Homo sapiens Transcription factor PU.1 (SPI1) [P17947]

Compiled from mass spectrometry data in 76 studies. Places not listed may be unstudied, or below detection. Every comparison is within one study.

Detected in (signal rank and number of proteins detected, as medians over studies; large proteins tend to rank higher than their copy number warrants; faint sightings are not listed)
MV4-11 cells | #1900 of 6700 (5 studies, 600 to 3200)
low-density neutrophils | #1400 of 3200 (1 study)
blood neutrophils | #1600 of 4000 (6 studies, 520 to 1800)
iPSC-derived microglia | #2100 of 6700 (2 studies, 2000 to 2200)
intermediate monocytes | #1700 of 4100 (1 study)
vertebra bone marrow | #2000 of 5400 (1 study)
MOLM-13 cells | #2600 of 7600 (2 studies, 2400 to 2800)
monocytes | #1700 of 3100 (2 studies, 1400 to 1900)
pelvis | #2200 of 5400 (1 study)
AML blasts | #2400 of 5800 (2 studies, 2000 to 2800)
EOL-1 cells | #2500 of 5900 (1 study)
leukemic stem/progenitor cells | #2900 of 7800 (1 study)
pelvis bone marrow | #2400 of 5500 (1 study)
AML cells | #2400 of 5400 (2 studies, 1500 to 3300)
neutrophils | #1800 of 3100 (4 studies, 1200 to 2100)
SKM-1 cells | #2600 of 6000 (1 study)
vertebra | #2500 of 5700 (1 study)
mobilized peripheral blood CD34+ cells | #3200 of 8300 (1 study)
PL-21 cells | #2800 of 5700 (1 study)
monocyte-derived macrophages | #2800 of 5700 (5 studies, 1900 to 4000)
THP-1 macrophages | #2600 of 4800 (6 studies, 1400 to 3000)
ML-2 cells | #2900 of 5800 (1 study)
PLB-985 cells | #2900 of 5900 (1 study)
ME-1 cells | #2900 of 5800 (1 study)
OCI-AML2 cells | #2800 of 5200 (2 studies, 2500 to 3100)
THP-1 cells | #3000 of 5900 (10 studies, middle half 2400 to 3200)
peripheral blood mononuclear cells | #3200 of 6100 (4 studies, 2900 to 3400)
NB4 cells | #3000 of 4900 (2 studies, 2400 to 3500)
SIG-M5 cells | #3200 of 5800 (1 study)
microglia | #3700 of 7200 (1 study)
peripheral blood AML blasts | #3200 of 5500 (1 study)
CD34+ bone marrow cells | #2800 of 4100 (1 study)
HL-60 cells | #3200 of 5500 (2 studies, 3100 to 3300)
OCI-AML5 cells | #3400 of 5900 (1 study)
Kasumi-1 cells | #3200 of 5200 (2 studies, 2900 to 3600)
peripheral blood leukemia cells | #3400 of 5600 (3 studies, 2900 to 3500)
THP-1 cells (Homo sapiens with Semliki Forest virus) | #3200 of 4900 (1 study)
U937 cells | #3900 of 7300 (1 study)
craniopharyngioma | #3600 of 5300 (1 study)
OCI-AML3 cells | #3900 of 6000 (1 study)
iPSC-derived macrophages | #4400 of 7200 (2 studies, 3200 to 5600)
MM6 cells | #4000 of 5900 (1 study)
MEG-01 cells | #4500 of 7400 (1 study)
TEX cells | #4600 of 6800 (1 study)
OCI-Ly1 cells | #5200 of 7900 (1 study)
lung | #6300 of 9800 (2 studies, 5700 to 6900)

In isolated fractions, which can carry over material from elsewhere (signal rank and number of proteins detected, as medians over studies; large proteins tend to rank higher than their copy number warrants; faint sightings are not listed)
K562 cells, lysosomes | #920 of 3700 (1 study)

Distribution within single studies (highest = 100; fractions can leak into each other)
haematopoietic and lymphoid cancer cell lines 100, thyroid cancer cells 12, endometrium cancer cell lines 5, central nervous system cancer cell lines 5, down to prostate cancer cell lines 2
EOL-1 cells 100, SKM-1 cells 96, MOLM-13 cells 82, PL-21 cells 80, down to SET-2 cells 11
Kasumi-10 cells 100, 380 cells 73, COG-LL-355h cells 73, COG-LL-319h cells 72, down to ALL-PO cells 11
pelvis 100, vertebra 80, skull 44
NOMO-1 cells 100, MOLM-16 cells 24, K562 cells 16

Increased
human acute myeloid leukaemia cells | TGS1 knockdown vs control shRNA | 1.5-fold (n=3)
chromatin fraction of human BLaER1 cells | 24 h after induction vs uninduced, both DMSO vehicle | 11-fold (n=3)
human K562 cells | 10-fold excess cysteine vs complete medium (24 h) | 1.7-fold (n=4)
human MOLM-14 acute myeloid leukemia cells | 100 nM crenolanib vs DMSO control | 1.4-fold (n=3)
human MOLM-14 acute myeloid leukemia cells | crenolanib plus HPI-1 combination vs DMSO control | 1.3-fold (n=3)

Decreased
primary B cells isolated from human peripheral blood and cultured | EBV infection (2 days) vs uninfected | 1.3-fold (n=3)
primary B cells isolated from human peripheral blood and cultured | EBV infection (4 days) vs uninfected | 2.9-fold (n=3)
primary B cells isolated from human peripheral blood and cultured | EBV infection (7 days) vs uninfected | 3.8-fold (n=3)
primary B cells isolated from human peripheral blood and cultured | EBV infection (14 days) vs uninfected | 4.9-fold (n=3)
primary B cells isolated from human peripheral blood and cultured | EBV infection (28 days) vs uninfected | 5-fold (n=3)
chromatin fraction of human BLaER1 cells | ML-792 (SUMOi) vs DMSO, 24 h after induction | 2.8-fold (n=3)
human JeKo-1 mantle cell lymphoma cells with CRISPR activation | RNF19B activation vs non-targeting control, both after CTL019 CAR-T cells | 2.3-fold (n=3)
lysosomes isolated by Lyso-IP from human K562 CRISPRi cells (total lysosomal extract) | ATP6V1E1 knockdown vs non-targeting control | 3-fold (n=3)
PMA-differentiated human THP-1 macrophages | MVA infection (4 h) vs mock-infected (4 h) | 1.8-fold (n=2)
PMA-differentiated human THP-1 macrophages | MVA infection (12 h) vs mock-infected (12 h) | 2.3-fold (n=2)
PMA-differentiated human THP-1 macrophages | MVA infection with cytosine arabinoside (12 h) vs mock-infected (12 h) | 2.5-fold (n=2)

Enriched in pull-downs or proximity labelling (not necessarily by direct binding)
BirA fusion streptavidin pull-downs from human CTV-1 cells | PU.1-BirA vs NLS-BirA | 1100-fold (n=3)
BirA fusion streptavidin pull-downs from human CTV-1 cells | PU.1 ΔA-BirA vs NLS-BirA | 1100-fold (n=3)
BirA fusion streptavidin pull-downs from human CTV-1 cells | PU.1 ΔQ-BirA vs NLS-BirA | 530-fold (n=3)
nucleic acid affinity pull-downs from lysates of human THP-1 cells | poly(I:C) vs poly(C) | 4.1-fold (n=4)
nucleic acid affinity pull-downs from lysates of human THP-1 cells | double-stranded ISD vs single-stranded ISD DNA | 16-fold (n=3)

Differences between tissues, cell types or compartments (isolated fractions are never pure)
Homo sapiens | skull vs pelvis | 2-fold lower (n=15)
Homo sapiens | skull vs vertebra | 1.8-fold lower (n=15)